## APZ42_023577 – Dihydropteridine reductase, Daphnia magna

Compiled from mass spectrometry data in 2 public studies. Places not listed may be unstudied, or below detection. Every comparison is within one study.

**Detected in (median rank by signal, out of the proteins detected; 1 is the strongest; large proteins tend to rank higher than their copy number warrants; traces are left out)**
  whole body [#320 of 4400 (1 study)]
  gut [#460 of 5000 (1 study)]
  whole organism [#810 of 2300 (1 study)]